**LDBPK_301610 (Transmembrane protein), Leishmania donovani [E9BLQ4]**

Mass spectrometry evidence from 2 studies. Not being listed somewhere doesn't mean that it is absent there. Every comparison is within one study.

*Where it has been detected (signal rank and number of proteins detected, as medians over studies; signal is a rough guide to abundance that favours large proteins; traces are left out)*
  cultured cells: #1400 of 5800 (2 studies, 1400 to 1500)
  axenic amastigotes: #1700 of 2500 (1 study)

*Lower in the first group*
  Leishmania donovani ornithine decarboxylase deletion (del-odc) promastigotes | 48 h putrescine starvation vs putrescine-supplemented 0 h | 1.3x (n=3)